## Benzoxazinone synthesis9 (ZEAMMB73_Zm00001d031209) in Zea mays

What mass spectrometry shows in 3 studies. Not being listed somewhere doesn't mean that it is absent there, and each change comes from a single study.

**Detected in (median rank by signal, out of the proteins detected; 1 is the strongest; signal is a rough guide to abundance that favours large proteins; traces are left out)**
callus [#210 of 1400 (1 study)]
leaf (Zea mays with Bipolaris maydis) [#380 of 680 (1 study)]
root [#1400 of 5200 (1 study)]

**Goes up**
callus induced in culture from immature zygotic embryos of maize Tuxpeño VS-535 vs immature zygotic embryos of maize Tuxpeño VS-535; callus induced from immature embryo (one month) vs immature embryo: quantified only in Callus from immature (n=3)
callus induced in culture from mature zygotic embryos of maize Tuxpeño VS-535 vs mature zygotic embryos of maize Tuxpeño VS-535; callus induced from mature embryo (one month) vs mature embryo: quantified only in Callus from mature (n=3)